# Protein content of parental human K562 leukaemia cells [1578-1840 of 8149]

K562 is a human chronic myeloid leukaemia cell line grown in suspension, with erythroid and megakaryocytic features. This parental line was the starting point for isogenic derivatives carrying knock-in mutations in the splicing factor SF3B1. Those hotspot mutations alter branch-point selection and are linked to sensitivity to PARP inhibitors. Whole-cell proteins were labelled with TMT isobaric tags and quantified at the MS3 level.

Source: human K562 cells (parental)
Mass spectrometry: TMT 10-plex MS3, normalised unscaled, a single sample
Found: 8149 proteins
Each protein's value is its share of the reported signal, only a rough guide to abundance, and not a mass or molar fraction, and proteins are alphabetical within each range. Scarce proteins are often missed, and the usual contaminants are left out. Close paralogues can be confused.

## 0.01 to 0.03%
ABCC4
ACAP2
ACBD3
ACOT9
ACOX1
ACSL1
AIMP2
ALDH4A1
ALDH5A1
ANKMY2
AP1M1
AP2A2
ARFGAP1
ARHGAP35
ARHGDIB
ARID2
ARID3A
ARMC6
ATP13A1
ATP5PB
ATP5PO
ATP6V0D1
BANF1
BAZ2A
BCAT1
BICD2
BLM
BSG
BUB3
C1orf123
CABIN1
CCDC124
CCDC93
CCNB1
CCZ1
CDC40
CDC42
CDC42BPB
CDK5RAP3
CDKN2AIP
CEP85
CHAF1A
CHAMP1
CLCC1
CLPB
CLTA
COG7
COIL
COPE
COPS3
COPS5
CORO1B
CORO2A
COX4I1
COX5A
COX5B
CPD
CPPED1
CPSF3
CPSF7
CREBBP
CSTF2T
CTCF
CTNNBL1
CTPS2
CWC27
CYB5R3
CYFIP1
DENR
DFFA
DHFR
DNAJA3
DNAJB4
DNPEP
DRG2
DSTN
DUS3L
EHD4
EIF2D
EIF3F
EP400
EPHX2
ERCC3
ESF1
EXOSC7
EXOSC9
FAM192A
FAM50A
FANCD2
FIP1L1
FKBP8
FMNL1
FNTA
FRYL
GGH
GLS
GNB1
GNPAT
GORASP2
GPATCH8
GPX4
GSN
GTF2F1
GTF3C3
HADH
HEXA
HM13
IKBIP
ITSN2
JPT2
KIF21A
KIF23
KLC2
LYPLA2
MAP4K4
MARK2
MBNL1
MCM3AP
ME1
MED1
MED12
MFN2
MIF
MIOS
MLH1
MME
MOGS
MORC2
MPP6
MRPL12
MRPL39
MRPS27
MTIF2
MVD
MVK
MYO1C
NAV1
NCAPG2
NDUFAB1
NDUFAF2
NDUFV2
NELFB
NELFE
NIFK
NLRP2
NOL6
NSRP1
NT5DC1
NUB1
NUCB2
OSBPL3
OSBPL9
PANK4
PAPSS1
PAXBP1
PCF11
PCNP
PDXDC1
PDXK
PFKFB2
PGP
PHF6
PIP4K2B
PITHD1
PLCD1
PLCG2
PLD1
PLK1
PLS1
POGZ
POLDIP3
POLRMT
PPM1F
PPP2R1B
PPP2R5A
PPP2R5D
PPP4R3A
PPP6C
PRC1
PRIM1
PRKAR1A
PRMT3
PSMB3
PSTPIP2
PUS1
PYCR1
PYCR2
QKI
RAB11FIP1
RANBP3
RAVER1
RB1CC1
RBM22
RBM8A
RELA
RHOA
RHOT2
RIOK2
RMDN1
RPA2
RPF2
RPL36A
RPL37A
RPS23
RPS28
RRAGC
RRM2
RRP8
RTCA
RUFY1
SACS
SAMHD1
SAR1A
SCAF4
SCYL1
SCYL2
SEH1L
SETD2
SF3A2
SLC16A1
SLC25A21
SMARCB1
SNRPB
SNU13
SPC25
SPCS2
SRP14
SRPRB
STAM
STX7
SUCLA2
TACC1
TBC1D15
TFIP11
THOC3
TIPRL
TJP2
TMF1
TPMT
TRAPPC3
TRAPPC8
TRIP6
UBA3
UBA5
UBE4A
UBLCP1
UBQLN4
UFD1
UGDH
UMPS
URB2
USP11
USP36
VAC14
VPS13D
VPS4A
VWA8
WDR46
WDR70
WTAP
XRN1
ZCCHC11
ZYX